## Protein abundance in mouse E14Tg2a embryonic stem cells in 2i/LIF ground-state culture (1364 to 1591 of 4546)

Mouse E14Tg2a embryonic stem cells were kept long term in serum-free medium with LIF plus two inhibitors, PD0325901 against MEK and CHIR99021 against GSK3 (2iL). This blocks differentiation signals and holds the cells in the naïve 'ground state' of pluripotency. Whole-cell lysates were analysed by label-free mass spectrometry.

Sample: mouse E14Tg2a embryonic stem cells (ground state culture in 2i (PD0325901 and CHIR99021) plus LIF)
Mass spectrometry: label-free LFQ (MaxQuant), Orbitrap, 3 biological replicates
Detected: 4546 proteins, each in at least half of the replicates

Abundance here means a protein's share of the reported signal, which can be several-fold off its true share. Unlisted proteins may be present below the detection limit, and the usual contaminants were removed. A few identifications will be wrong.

rank	symbol	protein id	share (ppm)
1364	Mtdh	Q80WJ7	110
1365	Larp4	Q8BWW4	110
1366	Kif20a	P97329	110
1367	Nol6	Q8R5K4	110
1368	Noc4l	Q8BHY2	110
1369	Gtf2f2	Q8R0A0	110
1370	Acsl3	Q9CZW4	110
1371	Dnajb1	Q9QYJ3	110
1372	Agps	Q8C0I1	110
1373	Uap1l1	Q3TW96	110
1374	Gng5	Q80SZ7	110
1375	Grwd1	Q810D6	110
1376	Opa1	P58281	110
1377	Pum1	Q80U78	110
1378	Selenoh	Q3UQA7	110
1379	Gm14305	A2BE23	110
1380	Ndufa4	Q62425	110
1381	Rad21	Q61550	110
1382	Ubxn7	G5E8R8	110
1383	Rnmt	Q9D0L8	110
1384	Rttn	Q8R4Y8	110
1385	Impdh1	P50096	110
1386	Ppm1a	P49443	110
1387	Dhx29	Q6PGC1	110
1388	Adi1	Q99JT9	110
1389	Trim71	Q1PSW8	110
1390	Pou5f1	P20263	110
1391	Mrps9	Q9D7N3	110
1392	Gga2	Q6P5E6	110
1393	Csnk2a2	O54833	110
1394	Fanci	Q8K368	110
1395	Dhx30	Q99PU8	110
1396	Srsf11	E9Q6E5	110
1397	Cox5a	P12787	110
1398	Npc2	Q9Z0J0	110
1399	Rbm34	Q8C5L7	110
1400	Arhgef2	Q60875	110
1401	Dera	Q91YP3	110
1402	Nup50	Q9JIH2	110
1403	Dnajb11	Q99KV1	100
1404	Tm9sf2	P58021	100
1405	Sf3a2	Q62203	100
1406	Tyms	P07607	100
1407	Kpna1	Q60960	100
1408	Cisd1	Q91WS0	100
1409	Pwp2	Q8BU03	100
1410	Pym1	Q8CHP5	100
1411	Ubqln1	Q8R317	100
1412	Psme2	P97372	100
1413	Zc3hav1	Q3UPF5	100
1414	Esd	Q9R0P3	100
1415	Lig3	P97386	100
1416	Cox6c	Q9CPQ1	100
1417	Pds5b	Q4VA53	100
1418	Utf1	Q6J1H4	100
1419	Psap	Q61207	100
1420	Fkbp9	Q9Z247	100
1421	Cstf3	Q99LI7	100
1422	Metap2	O08663	100
1423	Mtx2	O88441	100
1424	Slc16a1	P53986	100
1425	Ccdc43	Q9CR29	100
1426	Drg2	Q9QXB9	100
1427	Nol10	Q5RJG1	100
1428	Nckap1	P28660	100
1429	Pgm2	Q7TSV4	100
1430	Atp6v1g1	Q9CR51	100
1431	Septin1	P42209	100
1432	Pepd	Q11136	100
1433	Crkl	P47941	100
1434	Pdxdc1	Q99K01	100
1435	Ak1	Q9R0Y5	100
1436	Picalm	Q7M6Y3	100
1437	Thumpd3	P97770	100
1438	Cnot9	Q9JKY0	100
1439	Gcc2	Q8CHG3	100
1440	Carm1	Q9WVG6	100
1441	Aimp2	Q8R010	100
1442	Atp5if1	O35143	100
1443	Mbd3	D3YTR4	100
1444	Atp6v0d1	P51863	100
1445	Znf622	Q91VY9	100
1446	Nop16	Q9CPT5	100
1447	Dpysl2	O08553	100
1448	Pals2	Q9JLB0	100
1449	Riox2	Q8CD15	100
1450	Plcb3	P51432	100
1451	Faf1	P54731	99
1452	Fam50a	Q9WV03	99
1453	Cstf2	Q8BIQ5	99
1454	Poldip3	Q8BG81	99
1455	Sumo1	P63166	99
1456	Hmox1	P14901	99
1457	Myl12a	Q6ZWQ9	99
1458	Eif2b1	Q99LC8	99
1459	Eif2b2	Q99LD9	99
1460	Ube2o	Q6ZPJ3	99
1461	Gnpnat1	Q9JK38	99
1462	Rfc4	Q99J62	98
1463	Nup43	P59235	98
1464	Gtf2e2	Q9D902	98
1465	Phf5a	P83870	98
1466	Ddah1	Q9CWS0	98
1467	Ralb	Q9JIW9	98
1468	Myg1	Q9JK81	98
1469	Pold2	O35654	97
1470	Dlst	Q9D2G2	97
1471	Atp6v1h	Q8BVE3	97
1472	Otud4	B2RRE7	97
1473	Glyr1	Q922P9	97
1474	Zw10	O54692	97
1475	Dnaaf5	B9EJR8	97
1476	Dazl	Q64368	96
1477	Chmp4b	Q9D8B3	96
1478	Ddi2	A2ADY9	96
1479	Kif4	P33174	96
1480	Rbm10	Q99KG3	96
1481	Plk1	Q07832	96
1482	Tmem43	Q9DBS1	96
1483	Sf3b6	P59708	96
1484	Ubqln4	Q99NB8	96
1485	Blvrb	Q923D2	96
1486	Mphosph10	Q810V0	96
1487	Itpa	Q9D892	95
1488	Rpa3	Q9CQ71	95
1489	Morf4l1	P60762	95
1490	Nub1	P54729	95
1491	Rcl1	Q9JJT0	95
1492	Dnajc9	Q91WN1	94
1493	Larp7	Q05CL8	94
1494	Arf4	P61750	94
1495	Ube2m	P61082	94
1496	Slc25a11	Q9CR62	94
1497	Rbm19	Q8R3C6	94
1498	Dad1	P61804	94
1499	Mms19	Q9D071	94
1500	Ccdc124	Q9D8X2	94
1501	Prkar1a	Q9DBC7	94
1502	Ctsa	P16675	94
1503	Gna11	P21278	94
1504	Por	P37040	94
1505	Tm9sf4	Q8BH24	94
1506	Nisch	Q80TM9	93
1507	Akr1b10	G5E895	93
1508	Ndufa8	Q9DCJ5	93
1509	Tasor	Q69ZR9	93
1510	Bcat2	O35855	93
1511	Arpc3	Q9JM76	93
1512	Mob1b/Mob1a	Q8BPB0	93
1513	Sbno1	Q689Z5	93
1514	Jade1	Q6ZPI0	93
1515	Nhp2	Q9CRB2	93
1516	Mix23	Q8R3Q6	93
1517	Gemin4	Q6P6L6	92
1518	Lgals1	P16045	92
1519	Pdcd5	P56812	92
1520	Bckdha	P50136	92
1521	Ctr9	Q62018	92
1522	Tfam	P40630	91
1523	Nol11	Q8BJW5	91
1524	Sec23b	Q9D662	91
1525	Pus1	Q9WU56	91
1526	Nup37	Q9CWU9	91
1527	Atp5mf	P56135	91
1528	Capza1	P47753	91
1529	Rbm17	Q8JZX4	91
1530	Spcs2	Q9CYN2	91
1531	Cobl	Q5NBX1	91
1532	Mta1	Q8K4B0	90
1533	Dlgap5	Q8K4R9	90
1534	Dbi	P31786	90
1535	Pus7	Q91VU7	90
1536	Jup	Q02257	90
1537	Serpinh1	P19324	90
1538	Prpf3	Q922U1	89
1539	Srsf9	Q9D0B0	89
1540	Kif2a	P28740	89
1541	Gnb2/Gnb4	P62880	89
1542	Tfg	Q9Z1A1	89
1543	Dcaf13	Q6PAC3	88
1544	Slc25a20	Q9Z2Z6	88
1545	Nmd3	Q99L48	88
1546	Acsl1	P41216	88
1547	Kdm5b	Q80Y84	88
1548	Cd9	P40240	88
1549	Bcas2	Q9D287	88
1550	Emg1	O35130	88
1551	Tial1	P70318	87
1552	Skic8	Q9ERF3	87
1553	Ythdf2	Q91YT7	87
1554	Oga	Q9EQQ9	87
1555	Pwp1	Q99LL5	87
1556	Ctnnbl1	Q9CWL8	87
1557	Dnajc11	Q5U458	87
1558	Prpsap2	Q8R574	87
1559	Hdgfl2	Q3UMU9	87
1560	Timeless	Q9R1X4	87
1561	Skt	A2AQ25	87
1562	Ipo11	Q8K2V6	87
1563	Scd2	P13011	87
1564	Nop10	Q9CQS2	87
1565	Gnl2	Q99LH1	87
1566	Stag1	Q9D3E6	86
1567	Akr7a2	Q8CG76	86
1568	Cyp51a1	Q8K0C4	86
1569	Ankfy1	Q810B6	86
1570	Mapre2	Q8R001	86
1571	Rbm26	Q6NZN0	86
1572	Urb1	Q571H0	86
1573	Dimt1	Q9D0D4	86
1574	Stxbp2	Q64324	86
1575	Usp28	Q5I043	86
1576	Mtx1	P47802	85
1577	Kpna3	O35344	85
1578	Prrc2b	Q7TPM1	85
1579	Qki	Q9QYS9	85
1580	Cpne3	Q8BT60	85
1581	Mvd	Q99JF5	85
1582	Cox6b1	P56391	85
1583	Gigyf2	Q6Y7W8	85
1584	Gtse1	Q8R080	85
1585	Utp15	Q8C7V3	85
1586	Uchl1	Q9R0P9	85
1587	Esf1	Q3V1V3	85
1588	Cdc73	Q8JZM7	85
1589	Mfap1b	A2ARQ8	84
1590	Smarce1	O54941	84
1591	Aatf	Q9JKX4	84